Salmo salar LOC106592053 – Venom factor-like

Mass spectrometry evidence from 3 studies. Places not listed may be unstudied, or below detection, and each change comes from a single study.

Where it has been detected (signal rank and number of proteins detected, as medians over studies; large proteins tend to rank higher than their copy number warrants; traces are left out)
blood serum; rank 15 of 440 (1 study)
blood plasma; rank 20 of 370 (1 study)
pituitary gland; rank 1700 of 9400 (1 study)
telencephalon; rank 4300 of 9700 (1 study)
cerebellum; rank 5100 of 9300 (1 study)
optic tectum; rank 5200 of 9400 (1 study)
medulla oblongata; rank 5200 of 9100 (1 study)